CHLRE_06g250300v5 Cytoplasmic dynein 2 heavy chain 1 in Chlamydomonas reinhardtii

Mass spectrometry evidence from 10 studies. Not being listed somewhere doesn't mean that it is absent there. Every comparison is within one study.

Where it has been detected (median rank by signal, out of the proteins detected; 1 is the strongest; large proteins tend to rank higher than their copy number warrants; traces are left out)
* cultured cells; #920 of 2600 (8 studies, middle half 580 to 1200)

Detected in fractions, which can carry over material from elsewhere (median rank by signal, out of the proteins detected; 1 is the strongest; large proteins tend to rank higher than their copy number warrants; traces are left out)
* cultured cells, extracellular vesicles; #15 of 1400 (1 study)
* cilia; #110 of 1100 (1 study)